## Aedes aegypti 5573963, Histone-lysine n-methyltransferase

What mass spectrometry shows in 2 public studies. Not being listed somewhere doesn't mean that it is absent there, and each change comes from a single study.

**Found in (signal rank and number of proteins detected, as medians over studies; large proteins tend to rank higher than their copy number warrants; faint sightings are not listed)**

  testis (Aedes aegypti with Wolbachia pipientis) | #310 of 2400 (1 study)
  embryo (Aedes aegypti with Wolbachia pipientis) | #320 of 1000 (1 study)
  Aag-2 cells | #510 of 1400 (1 study)
  Aag-2 cells (Aedes aegypti with Chikungunya virus) | #490 of 1300 (1 study)